## Visceral versus subcutaneous white adipose tissue lipidome in severely obese humans

Abdominal visceral and subcutaneous white adipose tissue from severely obese adults (BMI above 40) was pooled by depot and profiled by C18 reversed-phase LC-MS lipidomics with semi-absolute quantification after most of the triacylglycerol had been removed. Plasmalogens are ether-linked phospholipids carrying a vinyl-ether chain at the sn-1 position. Their composition is known to differ between fat depots.

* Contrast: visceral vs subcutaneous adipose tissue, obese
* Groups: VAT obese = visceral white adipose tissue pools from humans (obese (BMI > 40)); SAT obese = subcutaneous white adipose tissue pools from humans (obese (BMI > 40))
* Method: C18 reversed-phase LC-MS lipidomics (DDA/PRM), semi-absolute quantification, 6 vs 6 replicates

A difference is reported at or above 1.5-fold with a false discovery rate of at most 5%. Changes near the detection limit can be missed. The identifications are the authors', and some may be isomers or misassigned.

Of 479 compounds tested, 33 were higher and 6 lower in “VAT obese” than in “SAT obese”.

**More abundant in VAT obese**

| Name | Fold |
| --- | --- |
| Hex1Cer 18:1;O2/24:0;O | 8.7-fold |
| PE P-18:1_17:1 | 4.2-fold |
| PE P-17:0_18:2 | 4.2-fold |
| PE P-20:0_22:5 | 4-fold |
| PE P-18:0_18:2 | 3.2-fold |
| PE P-16:0_18:3 | 3.2-fold |
| LPE 18:2 | 3-fold |
| PE P-18:1_18:2 | 3-fold |
| LPE 20:1 | 3-fold |
| PE P-15:0_18:1 or PE P-16:0_17:1 or PE P-17:0_16:1 | 2.9-fold |
| PE P-16:0_18:2 | 2.9-fold |
| PE 18:1_20:1 | 2.7-fold |
| PE P-16:1_18:2 | 2.6-fold |
| PE 16:1_18:1 | 2.5-fold |
| PE 17:0_18:2 | 2.4-fold |
| Hex2Cer 18:1;O2/24:0 | 2.4-fold |
| Hex2Cer 18:1;O2/20:0 | 2.3-fold |
| PE 18:1_20:5 | 2.2-fold |
| PE 16:0_18:0 | 2.2-fold |
| PC 18:2_18:3 | 2-fold |
| PE 16:0_22:5 | 2-fold |
| PE P-16:0_16:1 | 1.9-fold |
| PC 36:4 | 1.9-fold |
| PE 16:0_18:2 | 1.8-fold |
| Hex2Cer 18:1;O2/23:0 | 1.8-fold |
| PE 16:0_18:3 | 1.8-fold |
| Cer 16:1;O2/22:0 or Cer 18:1;O2/20:0 | 1.8-fold |
| Cer 39:1;O2 | 1.8-fold |
| PC 16:1_18:2 | 1.8-fold |
| Cer 19:1;O2/22:0 | 1.7-fold |
| Cer 18:2;O2/20:0 | 1.7-fold |
| PC 16:0_18:3 | 1.7-fold |

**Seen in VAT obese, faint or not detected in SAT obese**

| Metabolite | Replicates detected |
| --- | --- |
| PE 16:0_22:4 | 6/6 |

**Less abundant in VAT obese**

| Metabolite | Fold |
| --- | --- |
| PC P-18:2_20:5 | 3.7-fold |
| PC P-16:1_20:4 | 3.3-fold |
| PC P-16:0_22:6 | 2.2-fold |
| PC P-16:0_20:5 | 2-fold |
| PC P-16:0_20:4 | 2-fold |
| PC O-38:6 | 1.9-fold |

Visceral tissue is richer in phosphatidylethanolamines, both plasmalogen (PE P-) and diacyl forms, and in several hexosylceramides. Plasmalogen phosphatidylcholines with polyunsaturated chains (20:4, 20:5, 22:6) are lower in visceral tissue. Each depot was a single pool of donors, so the replicates are repeat analyses of that pool, not separate individuals.